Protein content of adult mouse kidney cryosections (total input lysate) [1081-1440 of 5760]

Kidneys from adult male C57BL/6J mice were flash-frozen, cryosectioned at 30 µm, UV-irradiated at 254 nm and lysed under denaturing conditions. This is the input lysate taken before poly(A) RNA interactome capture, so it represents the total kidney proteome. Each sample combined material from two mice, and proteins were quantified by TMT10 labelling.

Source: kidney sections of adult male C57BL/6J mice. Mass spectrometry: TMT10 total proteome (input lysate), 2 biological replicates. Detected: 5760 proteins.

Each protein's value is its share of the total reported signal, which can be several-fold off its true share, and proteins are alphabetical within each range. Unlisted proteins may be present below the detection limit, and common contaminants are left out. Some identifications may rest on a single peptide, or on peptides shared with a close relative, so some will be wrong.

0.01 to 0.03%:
RIKEN cDNA 2200002D01 gene (2200002D01Rik) [Q9D809]; Protein Rps18-ps3 (A0A140T8T3); ATP-binding cassette sub-family F member 1 (Abcf1) [Q6P542]; Abhydrolase domain containing 11, isoform CRA_b (Abhd11) [D3YYK0]; Alpha-actinin-2 (Actn2) [Q9JI91]; Actin-related protein 3 (Actr3) [Q3ULF7]; Alpha-adducin (Add1) [E9Q1K3]; Adenosine kinase (Adk) [P55264]; Adenylate kinase 4, mitochondrial (Ak4) [Q3U489]; A-kinase anchor protein 12 (Akap12) [Q9WTQ5]; 1,5-anhydro-D-fructose reductase (Akr1e2) [Q9DCT1]; Aminomethyltransferase (Amt) [A2RSW6]; Ankyrin repeat domain-containing protein 17 (Ankrd17) [A0A0G2JDZ9]; Acidic leucine-rich nuclear phosphoprotein 32 family member B (Anp32b) [Q9EST5]; Annexin A3 (Anxa3) [O35639]; AP-1 complex subunit mu-1 (Ap1m1) [P35585]; AP-2 complex subunit alpha-1 (Ap2a1) [P17426]; AP-2 complex subunit beta (Ap2b1) [Q9DBG3].
Adipocyte plasma membrane-associated protein (Apmap) [Q9D7N9]; Amyloid-beta precursor protein (App) [P12023]; Intron-binding protein aquarius (Aqr) [A2AQA7]; Serine/threonine-protein kinase A-Raf (Araf) [P04627]; ADP-ribosylation factor 3 (Arf3) [P61205]; ADP-ribosylation factor GTPase-activating protein 2 (Arfgap2) [Q99K28]; ADP-ribosylation factor GTPase-activating protein 3 (Arfgap3) [A0A0R4J0T8]; Brefeldin A-inhibited guanine nucleotide-exchange protein 2 (Arfgef2) [A2A5R2]; Rho GTPase-activating protein 1 (Arhgap1) [A2AH25]; Rho GDP-dissociation inhibitor 2 (Arhgdib) [Q61599]; Rho guanine nucleotide exchange factor 12 (Arhgef12) [F8VQN6]; ADP-ribosylation factor-like 6 interacting protein 1 (Arl6ip1) [Q80ZW9]; Actin-related protein 2/3 complex subunit 1B (Arpc1b) [Q91Z25]; Acid ceramidase (Asah1) [Q78P93]; V-type proton ATPase subunit d 1 (Atp6v0d1) [P51863]; V-type proton ATPase subunit B, kidney isoform (Atp6v1b1) [Q91YH6]; V-type proton ATPase subunit D (Atp6v1d) [P57746]; Biglycan (Bgn) [P28653].
Barttin (Bsnd) [Q8VIM4]; Mitotic checkpoint protein BUB3 (Bub3) [A0A140LHA2]; Carbonic anhydrase 4 (Ca4) [Q64444]; Multifunctional protein CAD (Cad) [B2RQC6]; Capping protein (Actin filament), gelsolin-like (Capg) [Q99LB4]; Carbonyl reductase 1 (Cbr1) [B2RXY7]; Cell division cycle and apoptosis regulator protein 1 (Ccar1) [Q8CH18]; T-complex protein 1 subunit zeta (Cct6a) [P80317]; CD151 antigen (Cd151) [O35566]; CD82 antigen (Cd82) [P40237]; Cell division control protein 42 homolog (Cdc42) [P60766]; Cadherin-related family member 5 (Cdhr5) [A0PJK7]; Ceramide transfer protein (Cert1) [Q9EQG9]; Carboxylesterase 1C (Ces1c) [P23953]; Craniofacial development protein 1 (Cfdp1) [O88271]; Complement factor H (Cfh) [D6RGQ0]; Cofilin-1 (Cfl1) [P18760]; Calcium homeostasis endoplasmic reticulum protein (Cherp) [G5E8I8].
Chloride intracellular channel protein (Clic4) [Q543N5]; Clusterin (Clu) [Q06890]; Cytidine monophospho-N-acetylneuraminic acid synthetase (Cmas) [A0A0R4J0B4]; UMP-CMP kinase (Cmpk1) [A0A0R4J093]; CCR4-NOT transcription complex subunit 1 (Cnot1) [B7ZWL1]; Collagen alpha-4(IV) chain (Col4a4) [Q9QZR9]; Coatomer subunit gamma-1 (Copg1) [Q9QZE5]; Ubiquinone biosynthesis O-methyltransferase, mitochondrial (Coq3) [Q8BMS4]; Ubiquinone biosynthesis protein COQ9, mitochondrial (Coq9) [F6SFF5]; Coronin-1A (Coro1a) [O89053]; Coronin (Coro1b) [A2RS22]; Coronin-7 (Coro7) [Q9D2V7]; Cytochrome c oxidase subunit 5A, mitochondrial (Cox5a) [P12787]; Cytochrome c oxidase subunit 7A2, mitochondrial (Cox7a2) [P48771]; Cytochrome c oxidase subunit 7B, mitochondrial (Cox7b) [P56393]; Cytochrome c oxidase subunit 7C, mitochondrial (Cox7c) [P17665]; Copine-3 (Cpne3) [Q8BT60]; Cleavage and polyadenylation-specificity factor subunit 6 (Cpsf6) [H3BJ30].
cTAGE family member 5 (Ctage5) [E9Q3S2]; Catenin beta-1 (Ctnnb1) [Q02248]; Cullin-2 (Cul2) [Q9D4H8]; Cullin-3 (Cul3) [Q9JLV5]; Copper homeostasis protein cutC homolog (Cutc) [F8WHX2]; NADH-cytochrome b5 reductase 3 (Cyb5r3) [Q9DCN2]; Cytoplasmic FMR1-interacting protein 2 (Cyfip2) [Q5SQX6]; Cytochrome P450 2J5 (Cyp2j5) [O54749]; Lanosterol 14-alpha demethylase (Cyp51a1) [Q8K0C4]; Drebrin-like protein (Dbnl) [Q62418]; Aromatic-L-amino-acid decarboxylase (Ddc) [O88533]; Spliceosome RNA helicase Ddx39b (Ddx39b) [Q9Z1N5]; ATP-dependent RNA helicase DDX3X (Ddx3x) [Q3TQX5]; ATP-dependent RNA helicase DDX42 (Ddx42) [Q810A7]; Probable ATP-dependent RNA helicase DDX6 (Ddx6) [P54823]; 2-4-dienoyl-Coenzyme A reductase 2, peroxisomal (Decr2) [Q3UVJ7]; Disco-interacting protein 2 homolog B (Dip2b) [Q3UH60]; DIS3-like exonuclease 2 (Dis3l2) [Q8CI75].
DnaJ homolog subfamily A member 1 (Dnaja1) [P63037]; DnaJ homolog subfamily B member 11 (Dnajb11) [Q99KV1]; DnaJ homolog subfamily C member 11 (Dnajc11) [Q5U458]; Aspartyl aminopeptidase (Dnpep) [Q3TVK3]; Dedicator of cytokinesis protein 7 (Dock7) [A0A0U1RNK7]; Dedicator of cytokinesis protein 9 (Dock9) [E9QMR2]; Dipeptidyl peptidase 2 (Dpp7) [Q9ET22]; Dihydropyrimidine dehydrogenase [NADP(+)] (Dpyd) [Q8CHR6]; Enoyl-CoA delta isomerase 2, mitochondrial (Eci2) [Q3TCD4]; Elongation factor 1-beta (Eef1b) [O70251]; Elongation factor 1-delta (Eef1d) [A0A0R4J1E2]; Eukaryotic translation initiation factor 2A (Eif2a) [Q8BJW6]; Translation initiation factor eIF2B subunit gamma (Eif2b3) [B1AUN2]; Eukaryotic translation initiation factor 3 subunit G (Eif3g) [Q544H0]; Eukaryotic translation initiation factor 3 subunit H (Eif3h) [Q5M9L0]; Eukaryotic translation initiation factor 3 subunit I (Eif3i) [Q9QZD9]; Eukaryotic translation initiation factor 3 subunit L (Eif3l) [Q8QZY1]; Eukaryotic initiation factor 4A-I (Eif4a1) [P60843].
Eukaryotic initiation factor 4A-III (Eif4a3) [Q91VC3]; Epidermal growth factor receptor substrate 15 (Eps15) [H3BK65]; 1200007D18Rik protein (Ergic1) [Q4FK22]; Endoplasmic reticulum metallopeptidase 1 (Ermp1) [Q3UVK0]; Exocyst complex component 8 (Exoc8) [Q6PGF7]; Prothrombin (F2) [H7BX99]; Fatty-acid amide hydrolase 1 (Faah) [O08914]; Fatty acid-binding protein 5 (Fabp5) [Q05816]; Oxaloacetate tautomerase Fahd2a, mitochondrial (Fahd2a) [Q3TC72]; F-BAR domain only protein 2 (Fcho2) [F6RG68]; Ferrochelatase, mitochondrial (Fech) [P22315]; Four and a half LIM domains protein 1 (Fhl1) [A2AEX6]; FK506 binding protein 5 (Fkbp5) [Q4FJN2]; Peptidyl-prolyl cis-trans isomerase FKBP9 (Fkbp9) [Q9Z247]; Protein flightless-1 homolog (Flii) [Q9JJ28]; Filamin-C (Flnc) [D3YW87]; Dimethylaniline monooxygenase [N-oxide-forming] 2 (Fmo2) [Q8K2I3]; Folate receptor alpha (Folr1) [E9PXB5].
Far upstream element (FUSE) binding protein 3 (Fubp3) [A2AJ72]; N-acetylgalactosamine kinase (Galk2) [Q3U3H5]; Polypeptide N-acetylgalactosaminyltransferase 2 (Galnt2) [Q6PB93]; Beta-1,3-galactosyl-O-glycosyl-glycoprotein beta-1,6-N-acetylglucosaminyltransferase (Gcnt1) [Q09324]; Glutamine--fructose-6-phosphate aminotransferase [isomerizing] 1 (Gfpt1) [P47856]; Gamma-glutamylcyclotransferase (Ggct) [Q9D7X8]; Glycine dehydrogenase (decarboxylating), mitochondrial (Gldc) [Q91W43]; GDP-mannose 4,6 dehydratase (Gmds) [Q8K0C9]; GMP reductase 1 (Gmpr) [Q9DCZ1]; Guanine nucleotide-binding protein subunit alpha-11 (Gna11) [P21278]; Guanine nucleotide-binding protein G(q) subunit alpha (Gnaq) [P21279]; Guanine nucleotide-binding protein G(s) subunit alpha isoforms short (Gnas) [P63094]; Glucosamine-6-phosphate deaminase 1 (Gnpda1) [O88958]; N-acetylglucosamine-6-sulfatase (Gns) [Q8BFR4]; GPALPP motifs-containing protein 1 (Gpalpp1) [Q69ZC8]; Glycerol-3-phosphate dehydrogenase 1-like protein (Gpd1l) [Q3ULJ0]; Phospholipid hydroperoxide glutathione peroxidase, mitochondrial (Gpx4) [F7A8H6]; Eukaryotic peptide chain release factor GTP-binding subunit ERF3A (Gspt1) [Q8R050].
Histone H1.1 (H1-1) [P43275]; Host cell factor 1 (Hcfc1) [B1AUX2]; Signal peptide peptidase (Hm13) [Q9D8V0]; Hydroxymethylglutaryl-CoA synthase, cytoplasmic (Hmgcs1) [Q8JZK9]; High mobility group nucleosome-binding domain-containing protein 5 (Hmgn5) [Q9JL35]; Heterogeneous nuclear ribonucleoprotein D0 (Hnrnpd) [Q60668]; Histidine-rich glycoprotein (Hrg) [A0A0R4J039]; Very-long-chain 3-oxoacyl-CoA reductase (Hsd17b12) [O70503]; 3 beta-hydroxysteroid dehydrogenase/Delta 5-->4-isomerase type 6 (Hsd3b6) [O35469]; Heat shock 70 kDa protein 1B (Hspa1b) [P17879]; 17S U2 SnRNP complex component HTATSF1 (Htatsf1) [Q8BGC0]; Immunoglobulin kappa constant (Igkc) [P01837]; Phosphatidylinositide phosphatase SAC2 (Inpp5f) [Q8CDA1]; Isochorismatase domain-containing protein 2A (Isoc2a) [P85094]; Intersectin-2 (Itsn2) [E9QNG1]; KN motif and ankyrin repeat domain-containing protein 2 (Kank2) [Q8BX02]; Far upstream element-binding protein 2 (Khsrp) [Q3U0V1]; Protein Kif13b (Kif13b) [E9Q4K7].
Keratin, type I cytoskeletal 19 (Krt19) [P19001]; Laminin subunit alpha-2 (Lama2) [Q60675]; Lclat1 protein (Lclat1) [B0V2Q7]; Lamin-B2 (Lmnb2) [P21619]; Leucyl-cystinyl aminopeptidase (Lnpep) [Q8C129]; Cation-dependent mannose-6-phosphate receptor (M6pr) [P24668]; Magnesium transporter protein 1 (Magt1) [A2ADH1]; Alpha-mannosidase 2 (Man2a1) [P27046]; Mitogen-activated protein kinase 1 (Mapk1) [P63085]; Microtubule-associated protein (Mapt) [A2A5Y6]; NADP-dependent malic enzyme, mitochondrial (Me3) [Q8BMF3]; Methyl-CpG-binding protein 2 (Mecp2) [Q9Z2D6]; LRP chaperone MESD (Mesd) [Q9ERE7]; Methionine aminopeptidase 1 (Metap1) [Q4VAA9]; Mitofusin-2 (Mfn2) [Q80U63]; Lysosomal dipeptide transporter MFSD1 (Mfsd1) [Q9DC37]; Sodium-dependent glucose transporter 1A (Mfsd4b1) [Q8VCV9]; Putative helicase MOV-10 (Mov10) [D3YVL0].
MAGUK p55 subfamily member 5 (Mpp5) [B2RRY4]; Myosin phosphatase Rho-interacting protein (Mprip) [Q5SWZ5]; Cytochrome c oxidase subunit 3 (mt-Co3) [P00416]; S-methyl-5'-thioadenosine phosphorylase (Mtap) [Q9CQ65]; Mitochondrial carrier homolog 2 (Mtch2) [Q791V5]; Cytochrome c oxidase subunit 2 (Mtco2) [P00405]; Myosin Vb, isoform CRA_a (Myo5b) [G3X9Y9]; N-alpha-acetyltransferase 15, NatA auxiliary subunit (Naa15) [G3X8Y3]; NEDD8-activating enzyme E1 regulatory subunit (Nae1) [E0CZE0]; Asparagine--tRNA ligase, cytoplasmic (Nars1) [Q8BP47]; Neurobeachin (Nbea) [Q9EPN1]; Nicastrin (Ncstn) [P57716]; NADH dehydrogenase [ubiquinone] 1 alpha subcomplex subunit 12 (Ndufa12) [Q7TMF3]; NADH dehydrogenase [ubiquinone] 1 alpha subcomplex subunit 2 (Ndufa2) [Q9CQ75]; Complex I intermediate-associated protein 30, mitochondrial (Ndufaf1) [A0A0R4J081]; E3 ubiquitin-protein ligase NEDD4-like (Nedd4l) [E9PXB7]; NHS-like protein 3 (Nhsl3) [A2A7S8]; Neurolysin, mitochondrial (Nln) [Q91YP2].
Nucleolar protein 56 (Nop56) [Q9D6Z1]; Nitric oxide synthase, brain (Nos1) [F8WGF2]; Nuclear protein localization protein 4 homolog (Nploc4) [P60670]; NAD(P)H dehydrogenase [quinone] 1 (Nqo1) [Q542Y0]; Nardilysin (Nrdc) [A2A9Q2]; Cytosolic purine 5'-nucleotidase (Nt5c2) [E9Q9M1]; Cytosolic 5'-nucleotidase 3A (Nt5c3a) [Q9D020]; Nuclear mitotic apparatus protein 1 (Numa1) [E9Q7G0]; Nuclear pore complex protein Nup155 (Nup155) [Q99P88]; Nuclear pore membrane glycoprotein 210 (Nup210) [A0A0R4J1I6]; Protein Ogdhl (Ogdhl) [E9Q7L0]; Oxidoreductase NAD-binding domain-containing protein 1 (Oxnad1) [Q8VE38]; Palladin (Palld) [Q9ET54]; Paralemmin-1 (Palm) [Q9Z0P4]; Protein Pcdh1 (Pcdh1) [F7BJK1]; Pericentriolar material 1 protein (Pcm1) [Q9R0L6]; Prenylcysteine oxidase 1 (Pcyox1) [Q9CQF9]; cGMP-dependent 3',5'-cyclic phosphodiesterase (Pde2a) [Q922S4].
Pdk3 protein (Pdk3) [Q4FJR4]; Phosphatidylethanolamine-binding protein 1 (Pebp1) [P70296]; Peroxisomal ATPase PEX1 (Pex1) [Q5BL07]; Peroxisomal membrane protein 11B (Pex11b) [Q9Z210]; Peroxisomal membrane protein 11C (Pex11g) [Q6P6M5]; ATP-dependent 6-phosphofructokinase, liver type (Pfkl) [P12382]; Phosphatidylinositol 4-phosphate 3-kinase C2 domain-containing subunit alpha (Pik3c2a) [F8VPL2]; Pleckstrin homology domain-containing family A member 6 (Plekha6) [A0A087WRB7]; Pleckstrin homology domain-containing family A member 7 (Plekha7) [Q3UIL6]; Mitochondrial-processing peptidase subunit beta (Pmpcb) [Q9CXT8]; Ppm1b protein (Ppm1b) [Q99NF7]; Protein phosphatase 1H (Ppm1h) [Q3UYC0]; Serine/threonine-protein phosphatase (Ppp5c) [F7BX26]; Peroxiredoxin-6 (Prdx6) [D3Z0Y2]; Protein kinase, cAMP dependent regulatory, type II alpha (Prkar2a) [Q8K1M3]; Glucosidase 2 subunit beta (Prkcsh) [O08795]; Protein arginine N-methyltransferase 1 (Prmt1) [A0A171KXD3]; Pre-mRNA-processing factor 6 (Prpf6) [Q91YR7].
Protein PRRC2C (Prrc2c) [A0A0A0MQ79]; Prosaposin (Psap) [E9PZ00]; PC4 and SFRS1-interacting protein (Psip1) [A2BI12]; Proteasome subunit alpha type-4 (Psma4) [Q9R1P0]; Proteasome subunit beta type-7 (Psmb7) [P70195]; 26S proteasome regulatory subunit 6A (Psmc3) [O88685]; 26S proteasome regulatory subunit 8 (Psmc5) [P62196]; 26S proteasome non-ATPase regulatory subunit 12 (Psmd12) [Q9D8W5]; 26S proteasome non-ATPase regulatory subunit 14 (Psmd14) [O35593]; 26S proteasome non-ATPase regulatory subunit 5 (Psmd5) [Q8BJY1]; Proteasome activator complex subunit 4 (Psme4) [Q5SSW2]; Prostaglandin E synthase 3 (Ptges3) [D3Z7C6]; Receptor-type tyrosine-protein phosphatase kappa (Ptprk) [P35822]; Poly(U)-binding-splicing factor PUF60 (Puf60) [Q3UEB3]; Transcriptional activator protein Pur-alpha (Pura) [P42669]; Transcriptional regulator protein Pur-beta (Purb) [O35295]; Pyrroline-5-carboxylate reductase 3 (Pycr3) [Q9DCC4]; Nicotinate-nucleotide pyrophosphorylase [carboxylating] (Qprt) [Q91X91].
Ras-related protein Rab-2A (Rab2a) [P53994]; RAB35, member RAS oncogene family (Rab35) [Q3U0T9]; Helicase ARIP4 (Rad54l2) [E9QKL0]; E3 ubiquitin-protein ligase RBBP6 (Rbbp6) [P97868]; RNA-binding protein 26 (Rbm26) [E9PYZ7]; RNA-binding protein 47 (Rbm47) [D3YXZ5]; Retinol dehydrogenase 10 (Rdh10) [Q8VCH7]; Regulator of G-protein-signaling 12 (Rgs12) [D3Z0G5]; GTP-binding protein Rheb (Rheb) [Q540E6]; Rho-associated protein kinase (Rock2) [F8VPK5]; Reactive oxygen species modulator 1 (Romo1) [P60603]; 60S ribosomal protein L10 (Rpl10) [I7HLV2]; Large ribosomal subunit protein uL11 (Rpl12) [P35979]; Large ribosomal subunit protein uL15 (Rpl27a) [P14115]; Large ribosomal subunit protein eL32 (Rpl32) [P62911]; Large ribosomal subunit protein eL34 (Rpl34) [Q9D1R9]; Large ribosomal subunit protein eL33 (Rpl35a) [O55142]; Large ribosomal subunit protein eL43 (Rpl37a) [P61514].
Large ribosomal subunit protein uL30 (Rpl7) [P14148]; Large ribosomal subunit protein uL6 (Rpl9) [P51410]; 40S ribosomal protein S15a (Rps15a) [F8WJ41]; RuvB-like 1 (Ruvbl1) [P60122]; Spliceosome associated factor 3, U4/U6 recycling protein (Sart3) [Q9JLI8]; Ribosome maturation protein SBDS (Sbds) [P70122]; Myotubularin-related protein 5 (Sbf1) [Q6ZPE2]; Retinoid-inducible serine carboxypeptidase (Scpep1) [Q920A5]; Protein scribble homolog (Scrib) [Q80U72]; Syndecan-4 (Sdc4) [O35988]; Protein transport protein Sec16A (Sec16a) [E9QAT4]; Protein transport protein Sec23A (Sec23a) [E9Q1S3]; Translocation protein SEC62 (Sec62) [Q8BU14]; Translocation protein SEC63 homolog (Sec63) [Q8VHE0]; Alpha-1-antitrypsin 1-5 (Serpina1e) [Q00898]; Splicing factor 3A subunit 1 (Sf3a1) [Q8K4Z5]; SH3 and multiple ankyrin repeat domains protein 3 (Shank3) [A0A0A0MQD5]; Serine hydroxymethyltransferase (Shmt1) [G3UZ26].
Ileal sodium/bile acid cotransporter (Slc10a2) [P70172]; Solute carrier family 12 member 2 (Slc12a2) [E9QM38]; Excitatory amino acid transporter 3 (Slc1a1) [P51906]; Solute carrier family 22 member 1 (Slc22a1) [O08966]; Graves disease carrier protein homolog (Slc25a16) [D3YVC9]; Peroxisomal membrane protein PMP34 (Slc25a17) [O70579]; Solute carrier family 25 member 35 (Slc25a35) [A0A0A0MQ70]; UDP-N-acetylglucosamine transporter (Slc35a3) [D3YXZ7]; Protein Slc37a4 (Slc37a4) [Q9D1F9]; Sodium/calcium exchanger 1 (Slc8a1) [G3X9J1]; Solute carrier organic anion transporter family member 1A6 (Slco1a6) [Q99J94]; STE20-like serine/threonine-protein kinase (Slk) [O54988]; Probable global transcription activator SNF2L2 (Smarca2) [F2Z4A9]; Synaptosomal-associated protein (Snap23) [A2AKH4]; Alpha-1-syntrophin (Snta1) [A2AKD7]; Beta-2-syntrophin (Sntb2) [Q542S9]; Sorting nexin-27 (Snx27) [Q3UHD6]; Sorting nexin-9 (Snx9) [Q91VH2].
Sorbin and SH3 domain-containing protein 1 (Sorbs1) [D3Z5J3]; Sortilin-related receptor (Sorl1) [O88307]; Lysozyme e (Spaca5) [A0A077S1H9]; C-Jun-amino-terminal kinase-interacting protein 4 (Spag9) [Q58A65]; Sepiapterin reductase (Spr) [G3UXX3]; Signal recognition particle subunit SRP72 (Srp72) [F8VQC1]; Signal recognition particle receptor subunit alpha (Srpra) [Q9DBG7]; Serine/arginine-rich splicing factor 7 (Srsf7) [Q8BL97]; Sperm-specific antigen 2 homolog (Ssfa2) [A2AQD5]; Dolichyl-diphosphooligosaccharide--protein glycosyltransferase subunit STT3A (Stt3a) [P46978]; Syntaxin-binding protein 3 (Stxbp3) [Q60770]; Succinyl-CoA:glutarate CoA-transferase (Sugct) [Q7TNE1]; FACT complex subunit SPT16 (Supt16) [G3X956]; Synaptophysin-like protein 1 (Sypl1) [O09117]; Transcription elongation regulator 1 (Tcerg1) [Q8CGF7]; Transcription factor A, mitochondrial (Tfam) [A0A0R4J1N9]; Transforming growth factor, beta induced (Tgfbi) [A1L353]; Tubulointerstitial nephritis antigen-like (Tinagl1) [H3BJ97].
Protein Tmed7 (Tmed7) [D3YZZ5]; Transmembrane protein 135 (Tmem135) [Q9CYV5]; Thiol S-methyltransferase TMT1B (Tmt1b) [Q9DD20]; Tenascin (Tnc) [Q80YX1]; Troponin T, cardiac muscle (Tnnt2) [J3QQ13]; Mitochondrial import receptor subunit TOM40 homolog (Tomm40) [Q9QYA2]; Tropomyosin beta chain (Tpm2) [P58774]; Thiopurine S-methyltransferase (Tpmt) [A0A0R4J018]; Protein Trappc8 (Trappc8) [E9PWG2]; Tetratricopeptide repeat protein 38 (Ttc38) [A3KMP2]; Tubulin alpha-4A chain (Tuba4a) [A0A0A0MQA5]; Tubulin beta-4B chain (Tubb4b) [P68372]; UDP-glucuronosyltransferase (Ugt2b37) [Q8VCN3]; Uridine 5'-monophosphate synthase (Umps) [P13439]; Protein unc-80 homolog (Unc80) [Q8BLN6]; Ubiquitin carboxyl-terminal hydrolase 14 (Usp14) [E9PYI8]; Vesicle-associated membrane protein 8 (Vamp8) [A0A0R4J0R1]; Versican core protein (Vcan) [E9PYH0].
Pantetheinase (Vnn1) [Q9Z0K8]; Vacuolar protein sorting-associated protein 11 homolog (Vps11) [Q91W86]; Intermembrane lipid transfer protein VPS13A (Vps13a) [Q5H8C4]; Vacuolar protein sorting-associated protein 26B (Vps26b) [Q8C0E2]; Syndetin (Vps50) [Q8CI71]; Wapal protein (Wapl) [B7ZP47]; Tryptophan--tRNA ligase, cytoplasmic (Wars1) [P32921]; WASH complex subunit 5 (Washc5) [Q8C2E7]; WW domain-binding protein 11 (Wbp11) [Q923D5]; WD repeat-containing protein 37 (Wdr37) [Q8CBE3]; Exportin-1 (Xpo1) [Q6P5F9]; DNA repair protein XRCC1 (Xrcc1) [Q60596]; Synaptobrevin homolog YKT6 (Ykt6) [Q9CQW1]; ATP-dependent zinc metalloprotease YME1L1 (Yme1l1) [O88967]; Zinc finger CCCH domain-containing protein 15 (Zc3h15) [Q3TIV5]; RIKEN cDNA 5830416A07, isoform CRA_c (Zc3h18) [G3X8T2]; Zinc finger protein 37 (Zfp37) [P17141]; Zinc finger ZZ-type and EF-hand domain-containing protein 1 (Zzef1) [A0A140LJ04].